CTHT_0018200, Zinc finger domain-containing protein in Chaetomium thermophilum [G0S2R6]

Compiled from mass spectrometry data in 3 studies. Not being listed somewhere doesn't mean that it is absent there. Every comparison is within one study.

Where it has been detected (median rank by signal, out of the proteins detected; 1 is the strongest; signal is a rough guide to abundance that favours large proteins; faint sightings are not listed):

- mycelium: #1200 of 3700 (1 study)
- cultured cells: #1800 of 5000 (1 study)

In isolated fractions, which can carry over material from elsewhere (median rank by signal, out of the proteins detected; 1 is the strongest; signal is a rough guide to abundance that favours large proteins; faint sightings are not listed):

- cultured cells, high-molecular-weight SEC fractions: #550 of 3000 (1 study)